Drosophila melanogaster Sod3, Extracellular superoxide dismutase [Cu-Zn]

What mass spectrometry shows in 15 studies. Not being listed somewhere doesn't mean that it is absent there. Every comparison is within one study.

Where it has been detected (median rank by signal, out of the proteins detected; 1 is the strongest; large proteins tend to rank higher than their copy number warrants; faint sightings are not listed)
  prepupa | #790 of 6900 (1 study)
  head | #660 of 4600 (4 studies, 360 to 1600)
  larva | #1100 of 5100 (2 studies, 830 to 1300)
  whole body | #1300 of 4900 (2 studies, 1100 to 1500)
  testis | #2000 of 5700 (1 study)
  midgut | #1300 of 2400 (1 study)
  female reproductive tract | #1100 of 1700 (1 study)
  preblastoderm embryo extract | #1400 of 2500 (1 study)

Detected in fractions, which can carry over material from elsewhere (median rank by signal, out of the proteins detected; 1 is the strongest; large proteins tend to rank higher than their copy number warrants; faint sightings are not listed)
  brain, mitochondria | #340 of 2000 (1 study)

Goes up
  indirect flight muscles of adult Drosophila melanogaster; salm knockdown vs wild type: 2.2× (n=2)

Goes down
  fat body of third instar Drosophila melanogaster larvae; POLγ exonuclease-deficient mtDNA mutator vs tamas wild-type control: 1.8× (n=4)
  dissected guts of adult male Drosophila melanogaster; P. entomophila infection (6 h) vs uninfected: 1.6× (n=5)
  dissected guts of adult male Drosophila melanogaster; P. entomophila infection (16 h) vs uninfected: 1.9× (n=5)
  dissected guts of adult female Drosophila melanogaster; P. entomophila infection (16 h) vs uninfected: 3.5× (n=5)
  midguts of w1118 Drosophila melanogaster animals; 0 h RPF vs -4 h RPF: 1.7× (n=4)

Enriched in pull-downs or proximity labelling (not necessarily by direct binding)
  immunoprecipitates from synaptosome preparations of adult Drosophila melanogaster heads; anti-BRP immunoprecipitation vs IgG control: 23× (n=4)

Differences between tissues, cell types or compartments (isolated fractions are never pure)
  Drosophila melanogaster; jump muscle vs flight muscle: 1.9× higher (n=2)